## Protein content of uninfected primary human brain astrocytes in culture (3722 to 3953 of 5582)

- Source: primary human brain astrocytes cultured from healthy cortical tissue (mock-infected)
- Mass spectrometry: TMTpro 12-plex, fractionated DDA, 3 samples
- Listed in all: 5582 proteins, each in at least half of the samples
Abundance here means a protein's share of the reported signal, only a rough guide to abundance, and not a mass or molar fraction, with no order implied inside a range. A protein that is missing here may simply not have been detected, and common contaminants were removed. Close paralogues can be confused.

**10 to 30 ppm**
{"gene": "ABCA2", "protein": "ATP-binding cassette sub-family A member 2"}
{"gene": "ABCB10", "protein": "ATP-binding cassette sub-family B member 10, mitochondrial"}
{"gene": "ACAD10", "protein": "Acyl-CoA dehydrogenase family member 10"}
{"gene": "ACTA1", "protein": "Actin, alpha skeletal muscle"}
{"gene": "ACY1", "protein": "Aminoacylase-1"}
{"gene": "AKR1C3", "protein": "Aldo-keto reductase family 1 member C3"}
{"gene": "AKT1S1", "protein": "Proline-rich AKT1 substrate 1"}
{"gene": "ALG6", "protein": "Dolichyl pyrophosphate Man9GlcNAc2 alpha-1,3-glucosyltransferase"}
{"gene": "ANKMY2", "protein": "Ankyrin repeat and MYND domain-containing protein 2"}
{"gene": "ARHGEF1", "protein": "Rho guanine nucleotide exchange factor 1"}
{"gene": "ARID4B", "protein": "AT-rich interactive domain-containing protein 4B"}
{"gene": "ARL6IP6", "protein": "ADP-ribosylation factor-like protein 6-interacting protein 6"}
{"gene": "ASAP1", "protein": "Arf-GAP with SH3 domain, ANK repeat and PH domain-containing protein 1"}
{"gene": "ATG3", "protein": "Ubiquitin-like-conjugating enzyme ATG3"}
{"gene": "ATP7A", "protein": "Copper-transporting ATPase 1"}
{"gene": "BCAT1", "protein": "Branched-chain-amino-acid aminotransferase, cytosolic"}
{"gene": "BNIP3", "protein": "BCL2/adenovirus E1B 19 kDa protein-interacting protein 3"}
{"gene": "CAMLG", "protein": "Guided entry of tail-anchored proteins factor CAMLG"}
{"gene": "CC2D1B", "protein": "Coiled-coil and C2 domain-containing protein 1B"}
{"gene": "CCDC88A", "protein": "Girdin"}
{"gene": "CCNY", "protein": "Cyclin-Y"}
{"gene": "CDC23", "protein": "Cell division cycle protein 23 homolog"}
{"gene": "CDK17", "protein": "Cyclin-dependent kinase 17"}
{"gene": "CDK2", "protein": "Cyclin-dependent kinase 2"}
{"gene": "CDK9", "protein": "Cyclin-dependent kinase 9"}
{"gene": "CELSR1", "protein": "Cadherin EGF LAG seven-pass G-type receptor 1"}
{"gene": "CFAP20", "protein": "Cilia- and flagella-associated protein 20"}
{"gene": "CFDP1", "protein": "Craniofacial development protein 1"}
{"gene": "CHMP3", "protein": "Charged multivesicular body protein 3"}
{"gene": "CIAO1", "protein": "Probable cytosolic iron-sulfur protein assembly protein CIAO1"}
{"gene": "CLASP2", "protein": "CLIP-associating protein 2"}
{"gene": "CLIC2", "protein": "Chloride intracellular channel protein 2"}
{"gene": "COMMD3", "protein": "COMM domain-containing protein 3"}
{"gene": "CREG1", "protein": "Protein CREG1"}
{"gene": "CRIM1", "protein": "Cysteine-rich motor neuron 1 protein"}
{"gene": "CRIP1", "protein": "Cysteine-rich protein 1"}
{"gene": "CSNK1G1", "protein": "Casein kinase I isoform gamma-1"}
{"gene": "CTCF", "protein": "Transcriptional repressor CTCF"}
{"gene": "CTSO", "protein": "Cathepsin O"}
{"gene": "CYP27A1", "protein": "Sterol 26-hydroxylase, mitochondrial"}
{"gene": "DDX20", "protein": "Probable ATP-dependent RNA helicase DDX20"}
{"gene": "DERA", "protein": "Deoxyribose-phosphate aldolase"}
{"gene": "DERL2", "protein": "Derlin-2"}
{"gene": "DKK3", "protein": "Dickkopf-related protein 3"}
{"gene": "DNAH2", "protein": "Dynein axonemal heavy chain 2"}
{"gene": "DNAJB12", "protein": "DnaJ homolog subfamily B member 12"}
{"gene": "DNAJC9", "protein": "DnaJ homolog subfamily C member 9"}
{"gene": "DOCK5", "protein": "Dedicator of cytokinesis protein 5"}
{"gene": "DOCK6", "protein": "Dedicator of cytokinesis protein 6"}
{"gene": "DOLK", "protein": "Dolichol kinase"}
{"gene": "DOP1B", "protein": "Protein DOP1B"}
{"gene": "EFNB1", "protein": "Ephrin-B1"}
{"gene": "EHMT2", "protein": "Histone-lysine N-methyltransferase EHMT2"}
{"gene": "EIF2B4", "protein": "Translation initiation factor eIF2B subunit delta"}
{"gene": "ENC1", "protein": "Ectoderm-neural cortex protein 1"}
{"gene": "ENG", "protein": "Endoglin"}
{"gene": "ENPP1", "protein": "Ectonucleotide pyrophosphatase/phosphodiesterase family member 1"}
{"gene": "ERCC2", "protein": "General transcription and DNA repair factor IIH helicase subunit XPD"}
{"gene": "ESF1", "protein": "ESF1 homolog"}
{"gene": "FAF1", "protein": "FAS-associated factor 1"}
{"gene": "FASTKD5", "protein": "FAST kinase domain-containing protein 5, mitochondrial"}
{"gene": "FHIP2A", "protein": "FHF complex subunit HOOK interacting protein 2A"}
{"gene": "FMC1", "protein": "Protein FMC1 homolog"}
{"gene": "FNTA", "protein": "Protein farnesyltransferase/geranylgeranyltransferase type-1 subunit alpha"}
{"gene": "FZD7", "protein": "Frizzled-7"}
{"gene": "GBP5", "protein": "Guanylate-binding protein 5"}
{"gene": "GCLC", "protein": "Glutamate--cysteine ligase catalytic subunit"}
{"gene": "GCLM", "protein": "Glutamate--cysteine ligase regulatory subunit"}
{"gene": "GET1", "protein": "Guided entry of tail-anchored proteins factor 1"}
{"gene": "GIT1", "protein": "ARF GTPase-activating protein GIT1"}
{"gene": "GNAO1", "protein": "Guanine nucleotide-binding protein G(o) subunit alpha"}
{"gene": "GNPDA2", "protein": "Glucosamine-6-phosphate deaminase 2"}
{"gene": "GTF2A2", "protein": "Transcription initiation factor IIA subunit 2"}
{"gene": "GTF2H1", "protein": "General transcription factor IIH subunit 1"}
{"gene": "HDHD3", "protein": "Haloacid dehalogenase-like hydrolase domain-containing protein 3"}
{"gene": "HEG1", "protein": "Protein HEG homolog 1"}
{"gene": "HELZ2", "protein": "3'-5' exoribonuclease HELZ2"}
{"gene": "HIP1R", "protein": "Huntingtin-interacting protein 1-related protein"}
{"gene": "HLA-DPA1", "protein": "HLA class II histocompatibility antigen, DP alpha 1 chain"}
{"gene": "HMG20A", "protein": "High mobility group protein 20A"}
{"gene": "HSPA1L", "protein": "Heat shock 70 kDa protein 1-like"}
{"gene": "ILKAP", "protein": "Integrin-linked kinase-associated serine/threonine phosphatase 2C"}
{"gene": "INPPL1", "protein": "Phosphatidylinositol 3,4,5-trisphosphate 5-phosphatase 2"}
{"gene": "INTS2", "protein": "Integrator complex subunit 2"}
{"gene": "ISCA1", "protein": "Iron-sulfur cluster assembly 1 homolog, mitochondrial"}
{"gene": "ITM2C", "protein": "Integral membrane protein 2C"}
{"gene": "LAMTOR5", "protein": "Ragulator complex protein LAMTOR5"}
{"gene": "LCMT1", "protein": "Leucine carboxyl methyltransferase 1"}
{"gene": "LGALS8", "protein": "Galectin-8"}
{"gene": "LIN7A", "protein": "Protein lin-7 homolog A"}
{"gene": "LPCAT4", "protein": "Lysophospholipid acyltransferase LPCAT4"}
{"gene": "LPGAT1", "protein": "Acyl-CoA:lysophosphatidylglycerol acyltransferase 1"}
{"gene": "LRRC57", "protein": "Leucine-rich repeat-containing protein 57"}
{"gene": "LUC7L", "protein": "Putative RNA-binding protein Luc7-like 1"}
{"gene": "LYN", "protein": "Tyrosine-protein kinase Lyn"}
{"gene": "MARVELD1", "protein": "MARVEL domain-containing protein 1"}
{"gene": "MAZ", "protein": "Myc-associated zinc finger protein"}
{"gene": "MBD3", "protein": "Methyl-CpG-binding domain protein 3"}
{"gene": "MBOAT2", "protein": "Membrane-bound glycerophospholipid O-acyltransferase 2"}
{"gene": "MCAT", "protein": "Malonyl-CoA-acyl carrier protein transacylase, mitochondrial"}
{"gene": "MCM3AP", "protein": "Germinal-center associated nuclear protein"}
{"gene": "MCUB", "protein": "Calcium uniporter regulatory subunit MCUb, mitochondrial"}
{"gene": "MEPCE", "protein": "7SK snRNA methylphosphate capping enzyme"}
{"gene": "MET", "protein": "Hepatocyte growth factor receptor"}
{"gene": "MGME1", "protein": "Mitochondrial genome maintenance exonuclease 1"}
{"gene": "MICU2", "protein": "Calcium uptake protein 2, mitochondrial"}
{"gene": "MID1", "protein": "E3 ubiquitin-protein ligase Midline-1"}
{"gene": "MLLT1", "protein": "Protein ENL"}
{"gene": "MOB4", "protein": "MOB-like protein phocein"}
{"gene": "MORC2", "protein": "ATPase MORC2"}
{"gene": "MORF4L1", "protein": "Mortality factor 4-like protein 1"}
{"gene": "MRPL14", "protein": "Large ribosomal subunit protein uL14m"}
{"gene": "MRPL23", "protein": "Large ribosomal subunit protein uL23m"}
{"gene": "MRPL32", "protein": "Large ribosomal subunit protein bL32m"}
{"gene": "MRPL34", "protein": "Large ribosomal subunit protein bL34m"}
{"gene": "MRPL42", "protein": "Large ribosomal subunit protein mL42"}
{"gene": "MRPL55", "protein": "Large ribosomal subunit protein mL55"}
{"gene": "MRPS10", "protein": "Small ribosomal subunit protein uS10m"}
{"gene": "MRPS11", "protein": "Small ribosomal subunit protein uS11m"}
{"gene": "MSRB2", "protein": "Methionine-R-sulfoxide reductase B2, mitochondrial"}
{"gene": "MT-ND5", "protein": "NADH-ubiquinone oxidoreductase chain 5"}
{"gene": "MTARC2", "protein": "Mitochondrial amidoxime reducing component 2"}
{"gene": "MTG1", "protein": "Mitochondrial ribosome-associated GTPase 1"}
{"gene": "MTMR1", "protein": "Phosphatidylinositol-3-phosphate phosphatase MTMR1"}
{"gene": "MTX3", "protein": "Metaxin-3"}
{"gene": "MYH6", "protein": "Myosin-6"}
{"gene": "NDUFAF3", "protein": "NADH dehydrogenase [ubiquinone] 1 alpha subcomplex assembly factor 3"}
{"gene": "NF1", "protein": "Neurofibromin"}
{"gene": "NFKB1", "protein": "Nuclear factor NF-kappa-B p105 subunit"}
{"gene": "NIFK", "protein": "MKI67 FHA domain-interacting nucleolar phosphoprotein"}
{"gene": "NOMO1", "protein": "BOS complex subunit NOMO1"}
{"gene": "NOMO3", "protein": "BOS complex subunit NOMO3"}
{"gene": "NPR2", "protein": "Atrial natriuretic peptide receptor 2"}
{"gene": "NSD2", "protein": "Histone-lysine N-methyltransferase NSD2"}
{"gene": "NUB1", "protein": "NEDD8 ultimate buster 1"}
{"gene": "NUP35", "protein": "Nucleoporin NUP35"}
{"gene": "OCRL", "protein": "Inositol polyphosphate 5-phosphatase OCRL"}
{"gene": "OXSM", "protein": "3-oxoacyl-[acyl-carrier-protein] synthase, mitochondrial"}
{"gene": "P2RX4", "protein": "P2X purinoceptor 4"}
{"gene": "P3H2", "protein": "Prolyl 3-hydroxylase 2"}
{"gene": "PAK1", "protein": "Serine/threonine-protein kinase PAK 1"}
{"gene": "PANK4", "protein": "4'-phosphopantetheine phosphatase"}
{"gene": "PCYOX1L", "protein": "Prenylcysteine oxidase 1-like"}
{"gene": "PDE12", "protein": "2',5'-phosphodiesterase 12"}
{"gene": "PDZD8", "protein": "PDZ domain-containing protein 8"}
{"gene": "PECR", "protein": "Peroxisomal trans-2-enoyl-CoA reductase"}
{"gene": "PELO", "protein": "Protein pelota homolog"}
{"gene": "PGP", "protein": "Glycerol-3-phosphate phosphatase"}
{"gene": "PGS1", "protein": "CDP-diacylglycerol--glycerol-3-phosphate 3-phosphatidyltransferase, mitochondrial"}
{"gene": "PHF14", "protein": "PHD finger protein 14"}
{"gene": "PHF3", "protein": "PHD finger protein 3"}
{"gene": "PIGN", "protein": "GPI ethanolamine phosphate transferase 1"}
{"gene": "PIGU", "protein": "GPI-anchor transamidase component PIGU"}
{"gene": "PLD1", "protein": "Phospholipase D1"}
{"gene": "PLPBP", "protein": "Pyridoxal phosphate homeostasis protein"}
{"gene": "PLXDC2", "protein": "Plexin domain-containing protein 2"}
{"gene": "POTEI", "protein": "POTE ankyrin domain family member I"}
{"gene": "PPIL3", "protein": "Peptidyl-prolyl cis-trans isomerase-like 3"}
{"gene": "PQBP1", "protein": "Polyglutamine-binding protein 1"}
{"gene": "PREPL", "protein": "Prolyl endopeptidase-like"}
{"gene": "PRKACG", "protein": "cAMP-dependent protein kinase catalytic subunit gamma"}
{"gene": "PSME4", "protein": "Proteasome activator complex subunit 4"}
{"gene": "PTPRM", "protein": "Receptor-type tyrosine-protein phosphatase mu"}
{"gene": "PUS1", "protein": "Pseudouridylate synthase 1 homolog"}
{"gene": "PUS7", "protein": "Pseudouridylate synthase 7 homolog"}
{"gene": "QRSL1", "protein": "Glutamyl-tRNA(Gln) amidotransferase subunit A, mitochondrial"}
{"gene": "QSOX1", "protein": "Sulfhydryl oxidase 1"}
{"gene": "RASA1", "protein": "Ras GTPase-activating protein 1"}
{"gene": "RAVER1", "protein": "Ribonucleoprotein PTB-binding 1"}
{"gene": "RETREG2", "protein": "Reticulophagy regulator 2"}
{"gene": "RHBDF2", "protein": "Inactive rhomboid protein 2"}
{"gene": "RHOJ", "protein": "Rho-related GTP-binding protein RhoJ"}
{"gene": "RNF214", "protein": "RING finger protein 214"}
{"gene": "RNGTT", "protein": "mRNA-capping enzyme"}
{"gene": "RPRD2", "protein": "Regulation of nuclear pre-mRNA domain-containing protein 2"}
{"gene": "SCAMP2", "protein": "Secretory carrier-associated membrane protein 2"}
{"gene": "SEC11C", "protein": "Signal peptidase complex catalytic subunit SEC11C"}
{"gene": "SERPINB1", "protein": "Leukocyte elastase inhibitor"}
{"gene": "SFXN5", "protein": "Sideroflexin-5"}
{"gene": "SGCB", "protein": "Beta-sarcoglycan"}
{"gene": "SIPA1", "protein": "Signal-induced proliferation-associated protein 1"}
{"gene": "SLC12A6", "protein": "Solute carrier family 12 member 6"}
{"gene": "SLC38A1", "protein": "Sodium-coupled neutral amino acid symporter 1"}
{"gene": "SLC38A7", "protein": "Sodium-coupled neutral amino acid transporter 7"}
{"gene": "SMARCD3", "protein": "SWI/SNF-related matrix-associated actin-dependent regulator of chromatin subfamily D member 3"}
{"gene": "SMDT1", "protein": "Essential MCU regulator, mitochondrial"}
{"gene": "SNX27", "protein": "Sorting nexin-27"}
{"gene": "STRN4", "protein": "Striatin-4"}
{"gene": "STX17", "protein": "Syntaxin-17"}
{"gene": "SUGP1", "protein": "SURP and G-patch domain-containing protein 1"}
{"gene": "SUMO3", "protein": "Small ubiquitin-related modifier 3"}
{"gene": "SURF1", "protein": "Surfeit locus protein 1"}
{"gene": "SYNGR1", "protein": "Synaptogyrin-1"}
{"gene": "TAOK1", "protein": "Serine/threonine-protein kinase TAO1"}
{"gene": "TAPT1", "protein": "Transmembrane anterior posterior transformation protein 1 homolog"}
{"gene": "TBC1D10B", "protein": "TBC1 domain family member 10B"}
{"gene": "TERF2IP", "protein": "Telomeric repeat-binding factor 2-interacting protein 1"}
{"gene": "TGFB1", "protein": "Transforming growth factor beta-1 proprotein"}
{"gene": "THOC6", "protein": "THO complex subunit 6"}
{"gene": "TIMM13", "protein": "Mitochondrial import inner membrane translocase subunit Tim13"}
{"gene": "TIMM17B", "protein": "Mitochondrial import inner membrane translocase subunit Tim17-B"}
{"gene": "TKFC", "protein": "Triokinase/FMN cyclase"}
{"gene": "TMEM209", "protein": "Transmembrane protein 209"}
{"gene": "TMEM68", "protein": "DGAT1/2-independent enzyme synthesizing storage lipids"}
{"gene": "TPMT", "protein": "Thiopurine S-methyltransferase"}
{"gene": "TPST1", "protein": "Protein-tyrosine sulfotransferase 1"}
{"gene": "TRIP4", "protein": "Activating signal cointegrator 1"}
{"gene": "TRIR", "protein": "Telomerase RNA component interacting RNase"}
{"gene": "TRMT1", "protein": "tRNA (guanine(26)-N(2))-dimethyltransferase"}
{"gene": "TRRAP", "protein": "Transformation/transcription domain-associated protein"}
{"gene": "TSPAN6", "protein": "Tetraspanin-6"}
{"gene": "TTC3", "protein": "E3 ubiquitin-protein ligase TTC3"}
{"gene": "TUBGCP3", "protein": "Gamma-tubulin complex component 3"}
{"gene": "UBASH3B", "protein": "Ubiquitin-associated and SH3 domain-containing protein B"}
{"gene": "UBE2D3", "protein": "Ubiquitin-conjugating enzyme E2 D3"}
{"gene": "UBE2G2", "protein": "Ubiquitin-conjugating enzyme E2 G2"}
{"gene": "UBE2K", "protein": "Ubiquitin-conjugating enzyme E2 K"}
{"gene": "UBE2O", "protein": "(E3-independent) E2 ubiquitin-conjugating enzyme"}
{"gene": "UBTD1", "protein": "Ubiquitin domain-containing protein 1"}
{"gene": "UGCG", "protein": "Ceramide glucosyltransferase"}
{"gene": "USP48", "protein": "Ubiquitin carboxyl-terminal hydrolase 48"}
{"gene": "UTP3", "protein": "Something about silencing protein 10"}
{"gene": "VAMP3", "protein": "Vesicle-associated membrane protein 3"}
{"gene": "VPS26B", "protein": "Vacuolar protein sorting-associated protein 26B"}
{"gene": "VWDE", "protein": "von Willebrand factor D and EGF domain-containing protein"}
{"gene": "WASF2", "protein": "Actin-binding protein WASF2"}
{"gene": "WNT5B", "protein": "Protein Wnt-5b"}
{"gene": "XPOT", "protein": "Exportin-T"}
{"gene": "XRCC4", "protein": "DNA repair protein XRCC4"}
{"gene": "YIF1A", "protein": "Protein YIF1A"}
{"gene": "ZC3H18", "protein": "Zinc finger CCCH domain-containing protein 18"}
{"gene": "ZMIZ2", "protein": "Zinc finger MIZ domain-containing protein 2"}